# PF20 (Flagellar WD repeat-containing protein Pf20), Chlamydomonas reinhardtii [CHLRE_04g227900v5]

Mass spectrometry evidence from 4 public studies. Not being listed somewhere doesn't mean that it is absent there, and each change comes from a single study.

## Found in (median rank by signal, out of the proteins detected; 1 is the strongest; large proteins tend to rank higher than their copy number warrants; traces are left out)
cultured cells | rank 2700 of 5000 (2 studies, 1700 to 3700)

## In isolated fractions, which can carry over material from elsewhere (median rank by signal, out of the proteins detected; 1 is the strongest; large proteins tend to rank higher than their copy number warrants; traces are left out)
cultured cells, cilia | rank 100 of 820 (1 study)
cilia | rank 160 of 940 (1 study)

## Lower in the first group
high light for 24 h vs normal light, in Chlamydomonas reinhardtii cells grown photoautotrophically in TP medium (strains CC-124, CC-125 and CC-4375 IFT46::YFP): 2.3-fold (n=12)